**Salmo salar rab1a – Ras-related protein Rab-1A isoform X1 [A0A1S3L1T6]**

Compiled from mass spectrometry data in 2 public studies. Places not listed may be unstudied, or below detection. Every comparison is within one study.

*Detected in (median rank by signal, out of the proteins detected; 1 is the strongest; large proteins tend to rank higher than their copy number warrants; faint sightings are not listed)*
blood serum  no. 300 of 440 (1 study)
telencephalon  no. 2600 of 9700 (1 study)
cerebellum  no. 3100 of 9300 (1 study)
optic tectum  no. 3300 of 9400 (1 study)
medulla oblongata  no. 3400 of 9100 (1 study)
pituitary gland  no. 3700 of 9400 (1 study)